Rattus norvegicus Slc22a6 – Solute carrier family 22 member 6 [O35956]

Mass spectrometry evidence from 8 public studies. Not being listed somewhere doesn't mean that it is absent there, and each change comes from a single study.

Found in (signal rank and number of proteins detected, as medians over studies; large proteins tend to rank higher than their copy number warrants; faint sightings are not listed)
- kidney  no. 360 of 4000 (6 studies, 250 to 680)
- kidney tubules  no. 470 of 5900 (1 study)
- glomerulus  no. 490 of 6200 (1 study)
- frontal cortex  no. 4300 of 6700 (1 study)

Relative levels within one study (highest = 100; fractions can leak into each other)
- kidney 100

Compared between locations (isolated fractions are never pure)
- kidney vs lung, in Rattus norvegicus: quantified only in kidney (n=8, technical repeats)
- kidney vs liver, in Rattus norvegicus: quantified only in kidney (n=3)
- lung vs kidney, in Rattus norvegicus: quantified only in kidney (n=4)
- testis vs kidney, in Rattus norvegicus: quantified only in kidney (n=4)